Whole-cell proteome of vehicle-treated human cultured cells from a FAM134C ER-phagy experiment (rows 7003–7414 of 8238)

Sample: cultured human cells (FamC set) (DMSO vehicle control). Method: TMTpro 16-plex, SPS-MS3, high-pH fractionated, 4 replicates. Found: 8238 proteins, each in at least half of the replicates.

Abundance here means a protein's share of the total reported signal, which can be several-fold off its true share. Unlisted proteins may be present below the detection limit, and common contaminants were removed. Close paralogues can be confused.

Rank,Gene,Name,Amount (ppm)
7003,TRIM37,E3 ubiquitin-protein ligase TRIM37,12
7004,SCYL3,Protein-associating with the carboxyl-terminal domain of ezrin,12
7005,CA12,Carbonic anhydrase 12,12
7006,TUBB2B,Tubulin beta-2B chain,12
7007,JMJD7,Bifunctional peptidase and (3S)-lysyl hydroxylase JMJD7,12
7008,CD81,CD81 antigen,12
7009,B4GALT7,"Beta-1,4-galactosyltransferase 7",12
7010,ZNF652,Zinc finger protein 652,12
7011,SETD6,N-lysine methyltransferase SETD6,12
7012,GFER,FAD-linked sulfhydryl oxidase ALR,12
7013,AP1S2,AP-1 complex subunit sigma-2,12
7014,SCARA3,Scavenger receptor class A member 3,12
7015,SLC25A40,Mitochondrial glutathione transporter SLC25A40,12
7016,IFT22,Intraflagellar transport protein 22 homolog,12
7017,PTGIS,Prostacyclin synthase,12
7018,BLZF1,Golgin-45,12
7019,CLK4,Dual specificity protein kinase CLK4,12
7020,USF2,Upstream stimulatory factor 2,12
7021,WIPF1,WAS/WASL-interacting protein family member 1,12
7022,AHCYL2,Adenosylhomocysteinase 3,12
7023,NCKAP5L,Nck-associated protein 5-like,12
7024,ID1,DNA-binding protein inhibitor ID-1,12
7025,PLAT,Tissue-type plasminogen activator,12
7026,EXO5,Exonuclease V,12
7027,CENATAC,Centrosomal AT-AC splicing factor,12
7028,ZNF114,Zinc finger protein 114,12
7029,MAP3K6,Mitogen-activated protein kinase kinase kinase 6,12
7030,SLC38A7,Sodium-coupled neutral amino acid transporter 7,12
7031,CDK18,Cyclin-dependent kinase 18,12
7032,H3C15,Histone H3.2,12
7033,YAE1,Protein YAE1 homolog,12
7034,TAF1B,TATA box-binding protein-associated factor RNA polymerase I subunit B,12
7035,ARL15,ADP-ribosylation factor-like protein 15,12
7036,REEP6,Receptor expression-enhancing protein 6,12
7037,MON1B,Vacuolar fusion protein MON1 homolog B,12
7038,TNFAIP3,Tumor necrosis factor alpha-induced protein 3,12
7039,PITPNM1,Membrane-associated phosphatidylinositol transfer protein 1,12
7040,CD274,Programmed cell death 1 ligand 1,11
7041,WDR25,WD repeat-containing protein 25,11
7042,KLF5,Krueppel-like factor 5,11
7043,ZNF771,Zinc finger protein 771,11
7044,ZNF277,Zinc finger protein 277,11
7045,OASL,2'-5'-oligoadenylate synthase-like protein,11
7046,PABIR2,PABIR family member 2,11
7047,TIMM8A,Mitochondrial import inner membrane translocase subunit Tim8 A,11
7048,CACHD1,VWFA and cache domain-containing protein 1,11
7049,TCEAL8,Transcription elongation factor A protein-like 8,11
7050,BOD1,Biorientation of chromosomes in cell division protein 1,11
7051,NHLRC3,NHL repeat-containing protein 3,11
7052,TSPYL4,Testis-specific Y-encoded-like protein 4,11
7053,CDAN1,Codanin-1,11
7054,ALDH1L1,Cytosolic 10-formyltetrahydrofolate dehydrogenase,11
7055,WT1,Wilms tumor protein,11
7056,DOLPP1,Dolichyldiphosphatase 1,11
7057,MED9,Mediator of RNA polymerase II transcription subunit 9,11
7058,GPRC5C,G-protein coupled receptor family C group 5 member C,11
7059,GSTT2B,Glutathione S-transferase theta-2B,11
7060,ATP13A2,Polyamine-transporting ATPase 13A2,11
7061,AKTIP,AKT-interacting protein,11
7062,KSR1,Kinase suppressor of Ras 1,11
7063,NCAM2,Neural cell adhesion molecule 2,11
7064,SLC25A4,ADP/ATP translocase 1,11
7065,BBS2,BBSome complex member BBS2,11
7066,PCIF1,mRNA (2'-O-methyladenosine-N(6)-)-methyltransferase,11
7067,AGPAT1,1-acyl-sn-glycerol-3-phosphate acyltransferase alpha,11
7068,COA5,Cytochrome c oxidase assembly factor 5,11
7069,TRNAU1AP,tRNA selenocysteine 1-associated protein 1,11
7070,YAF2,YY1-associated factor 2,11
7071,RHOQ,Rho-related GTP-binding protein RhoQ,11
7072,TMEM185B,Transmembrane protein 185B,11
7073,TM2D3,TM2 domain-containing protein 3,11
7074,TCEAL3,Transcription elongation factor A protein-like 3,11
7075,ASH1L,Histone-lysine N-methyltransferase ASH1L,11
7076,COL5A1,Collagen alpha-1(V) chain,11
7077,MAPKAPK5,MAP kinase-activated protein kinase 5,11
7078,AMZ2,Archaemetzincin-2,11
7079,ITPRIPL2,"Inositol 1,4,5-trisphosphate receptor-interacting protein-like 2",11
7080,TTYH2,Protein tweety homolog 2,11
7081,SLC6A8,Sodium- and chloride-dependent creatine transporter 1,11
7082,INAFM2,Putative transmembrane protein INAFM2,11
7083,ADAMTS12,A disintegrin and metalloproteinase with thrombospondin motifs 12,11
7084,ZNF654,Zinc finger protein 654,11
7085,ZNHIT3,Zinc finger HIT domain-containing protein 3,11
7086,CENPX,Centromere protein X,11
7087,RCE1,CAAX prenyl protease 2,11
7088,AMOT,Angiomotin,11
7089,ZCCHC14,Zinc finger CCHC domain-containing protein 14,11
7090,TRIM41,E3 ubiquitin-protein ligase TRIM41,11
7091,KCNQ5,Potassium voltage-gated channel subfamily KQT member 5,11
7092,TMEM134,Transmembrane protein 134,11
7093,FBXL14,F-box/LRR-repeat protein 14,11
7094,ZNF697,Zinc finger protein 697,11
7095,MND1,Meiotic nuclear division protein 1 homolog,11
7096,DEPDC5,GATOR1 complex protein DEPDC5,11
7097,DMWD,Dystrophia myotonica WD repeat-containing protein,11
7098,PCDHB5,Protocadherin beta-5,11
7099,RPS6KA2,Ribosomal protein S6 kinase alpha-2,11
7100,STX11,Syntaxin-11,11
7101,LRP10,Low-density lipoprotein receptor-related protein 10,11
7102,KAZN,Kazrin,11
7103,SYPL2,Synaptophysin-like protein 2,11
7104,UQCC3,Ubiquinol-cytochrome-c reductase complex assembly factor 3,11
7105,MAFF,Transcription factor MafF,11
7106,PET117,"Protein PET117 homolog, mitochondrial",11
7107,ARSB,Arylsulfatase B,11
7108,ESM1,Endothelial cell-specific molecule 1,11
7109,TMEM248,Transmembrane protein 248,11
7110,PNMA1,Paraneoplastic antigen Ma1,11
7111,DOP1B,Protein DOP1B,11
7112,EIF4EBP1,Eukaryotic translation initiation factor 4E-binding protein 1,11
7113,UGT8,2-hydroxyacylsphingosine 1-beta-galactosyltransferase,11
7114,JRK,Jerky protein homolog,11
7115,COPRS,Coordinator of PRMT5 and differentiation stimulator,11
7116,SPCS1,Signal peptidase complex subunit 1,11
7117,NUDT22,Uridine diphosphate glucose pyrophosphatase NUDT22,11
7118,HNRNPA1L2,Heterogeneous nuclear ribonucleoprotein A1-like 2,11
7119,LARP1B,La-related protein 1B,11
7120,SIX1,Homeobox protein SIX1,11
7121,SLC35A1,CMP-sialic acid transporter,11
7122,PPM1L,Protein phosphatase 1L,11
7123,ZNF703,Zinc finger protein 703,11
7124,IMPACT,Protein IMPACT,11
7125,TRAPPC2B,Trafficking protein particle complex subunit 2B,11
7126,COMTD1,Catechol O-methyltransferase domain-containing protein 1,11
7127,COBL,Protein cordon-bleu,11
7128,TMEM161A,Transmembrane protein 161A,11
7129,SP4,Transcription factor Sp4,11
7130,SLC39A11,Zinc transporter ZIP11,11
7131,CYBRD1,Plasma membrane ascorbate-dependent reductase CYBRD1,11
7132,HENMT1,Small RNA 2'-O-methyltransferase,11
7133,AOX1,Aldehyde oxidase,11
7134,GAS6,Growth arrest-specific protein 6,11
7135,SNX13,Sorting nexin-13,10
7136,SVBP,Small vasohibin-binding protein,10
7137,IFIT2,Interferon-induced protein with tetratricopeptide repeats 2,10
7138,STMN3,Stathmin-3,10
7139,NFIL3,Nuclear factor interleukin-3-regulated protein,10
7140,TMEM106B,Transmembrane protein 106B,10
7141,STK16,Serine/threonine-protein kinase 16,10
7142,FAHD2B,"Oxaloacetate tautomerase FAHD2B, mitochondrial",10
7143,FRAS1,Extracellular matrix organizing protein FRAS1,10
7144,RFFL,E3 ubiquitin-protein ligase rififylin,10
7145,DEF8,Differentially expressed in FDCP 8 homolog,10
7146,RBM24,RNA-binding protein 24,10
7147,SCO1,"Protein SCO1 homolog, mitochondrial",10
7148,TRAF5,TNF receptor-associated factor 5,10
7149,SINHCAF,SIN3-HDAC complex-associated factor,10
7150,BLTP1,Bridge-like lipid transfer protein family member 1,10
7151,PDK1,"[Pyruvate dehydrogenase (acetyl-transferring)] kinase isozyme 1, mitochondrial",10
7152,ING4,Inhibitor of growth protein 4,10
7153,DNAJC14,DnaJ homolog subfamily C member 14,10
7154,EFEMP1,EGF-containing fibulin-like extracellular matrix protein 1,10
7155,CGREF1,Cell growth regulator with EF hand domain protein 1,10
7156,TAF1D,TATA box-binding protein-associated factor RNA polymerase I subunit D,10
7157,LRR1,Leucine-rich repeat protein 1,10
7158,DHRS13,Dehydrogenase/reductase SDR family member 13,10
7159,BLOC1S3,Biogenesis of lysosome-related organelles complex 1 subunit 3,10
7160,SRRD,SRR1-like protein,10
7161,USP9Y,Ubiquitin carboxyl-terminal hydrolase 9Y,10
7162,SMPD1,Sphingomyelin phosphodiesterase,10
7163,TNIP2,TNFAIP3-interacting protein 2,10
7164,NUDT6,Nucleoside diphosphate-linked moiety X motif 6,10
7165,SUMF1,Formylglycine-generating enzyme,10
7166,YIF1B,Protein YIF1B,10
7167,ZFAND3,AN1-type zinc finger protein 3,10
7168,CD320,CD320 antigen,10
7169,NFATC2,"Nuclear factor of activated T-cells, cytoplasmic 2",10
7170,RTN4RL2,Reticulon-4 receptor-like 2,10
7171,DONSON,Protein downstream neighbor of Son,10
7172,EFNB3,Ephrin-B3,10
7173,CARD11,Caspase recruitment domain-containing protein 11,10
7174,NOVA1,RNA-binding protein Nova-1,10
7175,PSD3,PH and SEC7 domain-containing protein 3,10
7176,MVB12B,Multivesicular body subunit 12B,10
7177,CRACD,Capping protein-inhibiting regulator of actin dynamics,10
7178,ABHD17B,Alpha/beta hydrolase domain-containing protein 17B,10
7179,SLC25A25,Mitochondrial adenyl nucleotide antiporter SLC25A25,10
7180,MYO7A,Unconventional myosin-VIIa,10
7181,SLC25A14,Brain mitochondrial carrier protein 1,10
7182,LAPTM4A,Lysosomal-associated transmembrane protein 4A,10
7183,ADAT3,Probable inactive tRNA-specific adenosine deaminase-like protein 3,10
7184,PPFIA3,Liprin-alpha-3,10
7185,MTMR3,"Phosphatidylinositol-3,5-bisphosphate 3-phosphatase MTMR3",10
7186,ZNF484,Zinc finger protein 484,10
7187,CD70,CD70 antigen,10
7188,INTS6L,Integrator complex subunit 6-like,10
7189,TADA2B,Transcriptional adapter 2-beta,9.9
7190,TVP23C,Golgi apparatus membrane protein TVP23 homolog C,9.9
7191,CDK11A,Cyclin-dependent kinase 11A,9.9
7192,MED26,Mediator of RNA polymerase II transcription subunit 26,9.9
7193,POLR1H,DNA-directed RNA polymerase I subunit RPA12,9.9
7194,RNF149,E3 ubiquitin-protein ligase RNF149,9.9
7195,ADGRL2,Adhesion G protein-coupled receptor L2,9.9
7196,ETV4,ETS translocation variant 4,9.9
7197,ZNF597,Zinc finger protein 597,9.9
7198,EIF2AK3,Eukaryotic translation initiation factor 2-alpha kinase 3,9.9
7199,TTLL5,Tubulin polyglutamylase TTLL5,9.9
7200,CYSTM1,Cysteine-rich and transmembrane domain-containing protein 1,9.8
7201,TPCN2,Two pore channel protein 2,9.8
7202,ERCC8,DNA excision repair protein ERCC-8,9.8
7203,CFAP36,Cilia- and flagella-associated protein 36,9.8
7204,CDC42BPG,Serine/threonine-protein kinase MRCK gamma,9.8
7205,GLI3,Transcriptional activator GLI3,9.8
7206,TCHP,Trichoplein keratin filament-binding protein,9.8
7207,ZNF768,Zinc finger protein 768,9.8
7208,ZNF581,Zinc finger protein 581,9.8
7209,MKRN3,E3 ubiquitin-protein ligase makorin-3,9.7
7210,LRRC23,Leucine-rich repeat-containing protein 23,9.7
7211,NBEA,Neurobeachin,9.7
7212,PASK,PAS domain-containing serine/threonine-protein kinase,9.7
7213,ZFAND1,AN1-type zinc finger protein 1,9.7
7214,SLC6A6,Sodium- and chloride-dependent taurine transporter,9.7
7215,ZBTB43,Zinc finger and BTB domain-containing protein 43,9.7
7216,JAM2,Junctional adhesion molecule B,9.7
7217,CA8,Carbonic anhydrase-related protein,9.7
7218,EBF3,Transcription factor COE3,9.7
7219,ABCA2,ATP-binding cassette sub-family A member 2,9.6
7220,MAP3K3,Mitogen-activated protein kinase kinase kinase 3,9.6
7221,ARHGAP19,Rho GTPase-activating protein 19,9.6
7222,JCAD,Junctional cadherin 5-associated protein,9.6
7223,HSPA1L,Heat shock 70 kDa protein 1-like,9.6
7224,SLC9A1,Sodium/hydrogen exchanger 1,9.6
7225,ITGB1BP1,Integrin beta-1-binding protein 1,9.6
7226,SH3BGRL2,SH3 domain-binding glutamic acid-rich-like protein 2,9.6
7227,NAV1,Neuron navigator 1,9.6
7228,TM7SF3,Transmembrane 7 superfamily member 3,9.6
7229,CSRP3,Cysteine and glycine-rich protein 3,9.6
7230,RIN3,Ras and Rab interactor 3,9.6
7231,RPUSD1,RNA pseudouridylate synthase domain-containing protein 1,9.5
7232,TNFRSF1A,Tumor necrosis factor receptor superfamily member 1A,9.5
7233,BNIP3L,BCL2/adenovirus E1B 19 kDa protein-interacting protein 3-like,9.5
7234,CMTM7,CKLF-like MARVEL transmembrane domain-containing protein 7,9.5
7235,OGG1,N-glycosylase/DNA lyase,9.5
7236,S100PBP,S100P-binding protein,9.5
7237,SBNO2,Protein strawberry notch homolog 2,9.5
7238,ZER1,Protein zer-1 homolog,9.5
7239,GNG7,Guanine nucleotide-binding protein G(I)/G(S)/G(O) subunit gamma-7,9.5
7240,MDFIC,MyoD family inhibitor domain-containing protein,9.5
7241,MIEF2,Mitochondrial dynamics protein MID49,9.5
7242,RPP14,Ribonuclease P protein subunit p14,9.5
7243,ENTPD4,Ectonucleoside triphosphate diphosphohydrolase 4,9.4
7244,UBIAD1,UbiA prenyltransferase domain-containing protein 1,9.4
7245,ELFN2,Protein phosphatase 1 regulatory subunit 29,9.4
7246,MAP2,Microtubule-associated protein 2,9.4
7247,THBS4,Thrombospondin-4,9.4
7248,CFAP418,Cilia- and flagella-associated protein 418,9.4
7249,ANKH,Mineralization regulator ANKH,9.4
7250,RAD51D,DNA repair protein RAD51 homolog 4,9.4
7251,WNK3,Serine/threonine-protein kinase WNK3,9.3
7252,YIPF6,Protein YIPF6,9.3
7253,TOR2A,Torsin-2A,9.3
7254,RNF34,E3 ubiquitin-protein ligase RNF34,9.3
7255,EPB41L4B,Band 4.1-like protein 4B,9.3
7256,PPP1R3D,Protein phosphatase 1 regulatory subunit 3D,9.3
7257,TRPM4,Transient receptor potential cation channel subfamily M member 4,9.3
7258,ARL6IP6,ADP-ribosylation factor-like protein 6-interacting protein 6,9.2
7259,ADGRG6,Adhesion G-protein coupled receptor G6,9.2
7260,PIAS2,E3 SUMO-protein ligase PIAS2,9.2
7261,SPIRE1,Protein spire homolog 1,9.2
7262,FGF1,Fibroblast growth factor 1,9.2
7263,TRAF3,TNF receptor-associated factor 3,9.2
7264,RBAK,RB-associated KRAB zinc finger protein,9.1
7265,GYS2,"Glycogen [starch] synthase, liver",9.1
7266,NOL4L,Nucleolar protein 4-like,9.1
7267,ATG4C,Cysteine protease ATG4C,9.1
7268,PTPRU,Receptor-type tyrosine-protein phosphatase U,9.1
7269,PDE1C,"Dual specificity calcium/calmodulin-dependent 3',5'-cyclic nucleotide phosphodiesterase 1C",9.1
7270,TRAPPC1,Trafficking protein particle complex subunit 1,9
7271,CERS5,Ceramide synthase 5,9
7272,C8orf76,Uncharacterized protein C8orf76,9
7273,PABIR1,PPP2R1A-PPP2R2A-interacting phosphatase regulator 1,9
7274,NR2F6,Nuclear receptor subfamily 2 group F member 6,9
7275,CLCN5,H(+)/Cl(-) exchange transporter 5,9
7276,USP53,Ubiquitin carboxyl-terminal hydrolase 53,9
7277,RABIF,Guanine nucleotide exchange factor MSS4,9
7278,RNF11,RING finger protein 11,8.9
7279,TCF7L2,Transcription factor 7-like 2,8.9
7280,SIRT2,NAD-dependent protein deacetylase sirtuin-2,8.9
7281,BEX1,Protein BEX1,8.9
7282,MYD88,Myeloid differentiation primary response protein MyD88,8.9
7283,ZDHHC21,Palmitoyltransferase ZDHHC21,8.8
7284,HELQ,Helicase POLQ-like,8.8
7285,TMEM45A,Transmembrane protein 45A,8.8
7286,FBXW5,F-box/WD repeat-containing protein 5,8.8
7287,SMIM26,Small integral membrane protein 26,8.8
7288,PRMT6,Protein arginine N-methyltransferase 6,8.8
7289,TSC22D1,TSC22 domain family protein 1,8.8
7290,ESRRA,Steroid hormone receptor ERR1,8.8
7291,KMT5B,Histone-lysine N-methyltransferase KMT5B,8.8
7292,ZNF7,Zinc finger protein 7,8.7
7293,HOXC11,Homeobox protein Hox-C11,8.7
7294,C1QL1,C1q-related factor,8.7
7295,ZFP62,Zinc finger protein 62 homolog,8.7
7296,SCARF1,Scavenger receptor class F member 1,8.7
7297,ETFRF1,Electron transfer flavoprotein regulatory factor 1,8.7
7298,MYADM,Myeloid-associated differentiation marker,8.7
7299,MEX3C,RNA-binding E3 ubiquitin-protein ligase MEX3C,8.7
7300,C3orf33,Protein C3orf33,8.7
7301,KDM4D,Lysine-specific demethylase 4D,8.7
7302,DPY30,Protein dpy-30 homolog,8.6
7303,MT1X,Metallothionein-1X,8.6
7304,DIPK2A,Divergent protein kinase domain 2A,8.6
7305,KIAA1191,Putative monooxygenase p33MONOX,8.6
7306,TIMM22,Mitochondrial import inner membrane translocase subunit Tim22,8.6
7307,ATG14,Beclin 1-associated autophagy-related key regulator,8.6
7308,RNASEH1,Ribonuclease H1,8.6
7309,ORMDL1,ORM1-like protein 1,8.6
7310,ZDHHC17,Palmitoyltransferase ZDHHC17,8.6
7311,CLIC5,Chloride intracellular channel protein 5,8.6
7312,RAD9A,Cell cycle checkpoint control protein RAD9A,8.6
7313,TPPP3,Tubulin polymerization-promoting protein family member 3,8.5
7314,SNRNP35,U11/U12 small nuclear ribonucleoprotein 35 kDa protein,8.5
7315,NUDT10,Diphosphoinositol polyphosphate phosphohydrolase 3-alpha,8.5
7316,PKD2,Polycystin-2,8.5
7317,NAT14,Probable N-acetyltransferase 14,8.5
7318,SENP2,Sentrin-specific protease 2,8.5
7319,PTEN,"Phosphatidylinositol 3,4,5-trisphosphate 3-phosphatase and dual-specificity protein phosphatase PTEN",8.5
7320,NPRL3,GATOR1 complex protein NPRL3,8.5
7321,CELSR2,Cadherin EGF LAG seven-pass G-type receptor 2,8.5
7322,FBRSL1,Fibrosin-1-like protein,8.5
7323,PRKCH,Protein kinase C eta type,8.5
7324,POFUT2,GDP-fucose protein O-fucosyltransferase 2,8.5
7325,CTSH,Pro-cathepsin H,8.5
7326,MAP7,Ensconsin,8.5
7327,RANGRF,Ran guanine nucleotide release factor,8.4
7328,E4F1,Transcription factor E4F1,8.4
7329,DRAM2,DNA damage-regulated autophagy modulator protein 2,8.4
7330,MRS2,"Magnesium transporter MRS2 homolog, mitochondrial",8.4
7331,POMT2,Protein O-mannosyl-transferase 2,8.4
7332,TMEM87B,Transmembrane protein 87B,8.4
7333,FCHSD1,F-BAR and double SH3 domains protein 1,8.4
7334,PHLDB3,Pleckstrin homology-like domain family B member 3,8.4
7335,IFT43,Intraflagellar transport protein 43 homolog,8.4
7336,LDHAL6A,L-lactate dehydrogenase A-like 6A,8.4
7337,MAN2A2,Alpha-mannosidase 2x,8.4
7338,JDP2,Jun dimerization protein 2,8.4
7339,TPRG1L,Tumor protein p63-regulated gene 1-like protein,8.4
7340,PLPP6,Polyisoprenoid diphosphate/phosphate phosphohydrolase PLPP6,8.4
7341,ZCCHC2,Zinc finger CCHC domain-containing protein 2,8.3
7342,ALKBH4,Alpha-ketoglutarate-dependent dioxygenase alkB homolog 4,8.3
7343,ITPKC,Inositol-trisphosphate 3-kinase C,8.3
7344,SMUG1,Single-strand selective monofunctional uracil DNA glycosylase,8.3
7345,TECPR2,Tectonin beta-propeller repeat-containing protein 2,8.3
7346,COA8,Cytochrome c oxidase assembly factor 8,8.3
7347,MED19,Mediator of RNA polymerase II transcription subunit 19,8.3
7348,NET1,Neuroepithelial cell-transforming gene 1 protein,8.3
7349,CHST12,Carbohydrate sulfotransferase 12,8.3
7350,PTPN21,Tyrosine-protein phosphatase non-receptor type 21,8.3
7351,CT45A10,Cancer/testis antigen family 45 member A10,8.3
7352,SPANXB1,Sperm protein associated with the nucleus on the X chromosome B1,8.3
7353,FOXP4,Forkhead box protein P4,8.3
7354,ZNF134,Zinc finger protein 134,8.3
7355,DEDD,Death effector domain-containing protein,8.3
7356,TNFRSF12A,Tumor necrosis factor receptor superfamily member 12A,8.3
7357,TMEM98,Transmembrane protein 98,8.3
7358,PAM,Peptidyl-glycine alpha-amidating monooxygenase,8.3
7359,ZBTB41,Zinc finger and BTB domain-containing protein 41,8.2
7360,TADA2A,Transcriptional adapter 2-alpha,8.2
7361,FBXO17,F-box only protein 17,8.2
7362,GEMIN7,Gem-associated protein 7,8.2
7363,MYH16,Putative uncharacterized protein MYH16,8.2
7364,PDCD7,Programmed cell death protein 7,8.2
7365,HSF2,Heat shock factor protein 2,8.2
7366,PBLD,Phenazine biosynthesis-like domain-containing protein,8.2
7367,EID2,EP300-interacting inhibitor of differentiation 2,8.2
7368,STOML1,Stomatin-like protein 1,8.2
7369,SPTB,"Spectrin beta chain, erythrocytic",8.2
7370,IFT70A,Intraflagellar transport protein 70A,8.2
7371,RPGR,X-linked retinitis pigmentosa GTPase regulator,8.2
7372,SPATA33,Spermatogenesis-associated protein 33,8.2
7373,AFMID,Kynurenine formamidase,8.2
7374,TMEM94,Transmembrane protein 94,8.1
7375,SNX14,Sorting nexin-14,8.1
7376,CCDC8,Coiled-coil domain-containing protein 8,8.1
7377,TFEB,Transcription factor EB,8.1
7378,F13A1,Coagulation factor XIII A chain,8.1
7379,SMARCD3,SWI/SNF-related matrix-associated actin-dependent regulator of chromatin subfamily D member 3,8.1
7380,ACTBL2,Beta-actin-like protein 2,8.1
7381,MED30,Mediator of RNA polymerase II transcription subunit 30,8.1
7382,ZNF239,Zinc finger protein 239,8.1
7383,DENND6A,Protein DENND6A,8.1
7384,NUDT15,Nucleotide triphosphate diphosphatase NUDT15,8.1
7385,ZSCAN21,Zinc finger and SCAN domain-containing protein 21,8.1
7386,ERICH1,Glutamate-rich protein 1,8.1
7387,RWDD2B,RWD domain-containing protein 2B,8.1
7388,PRDM15,PR domain zinc finger protein 15,8.1
7389,MCF2L,Guanine nucleotide exchange factor DBS,8
7390,TENT4A,Terminal nucleotidyltransferase 4A,8
7391,EOGT,EGF domain-specific O-linked N-acetylglucosamine transferase,8
7392,UBL5,Ubiquitin-like protein 5,8
7393,SH3BP5,SH3 domain-binding protein 5,8
7394,ZNF32,Zinc finger protein 32,8
7395,TNK2,Activated CDC42 kinase 1,8
7396,LMBRD1,Lysosomal cobalamin transport escort protein LMBD1,8
7397,EAF1,ELL-associated factor 1,8
7398,EEF2KMT,Protein-lysine N-methyltransferase EEF2KMT,8
7399,TMEM59,Transmembrane protein 59,8
7400,MTRES1,Mitochondrial transcription rescue factor 1,7.9
7401,BTN3A1,Butyrophilin subfamily 3 member A1,7.9
7402,ZDHHC2,Palmitoyltransferase ZDHHC2,7.9
7403,QPCTL,Glutaminyl-peptide cyclotransferase-like protein,7.9
7404,LTBP4,Latent-transforming growth factor beta-binding protein 4,7.9
7405,TSNARE1,t-SNARE domain-containing protein 1,7.9
7406,FBXO45,F-box/SPRY domain-containing protein 1,7.9
7407,PLD1,Phospholipase D1,7.9
7408,METTL9,Protein-L-histidine N-pros-methyltransferase,7.9
7409,CCDC18,Coiled-coil domain-containing protein 18,7.9
7410,SNCB,Beta-synuclein,7.9
7411,PGK2,Phosphoglycerate kinase 2,7.9
7412,MFSD5,Molybdate-anion transporter,7.9
7413,BCL7A,B-cell CLL/lymphoma 7 protein family member A,7.9
7414,BAHD1,Bromo adjacent homology domain-containing 1 protein,7.9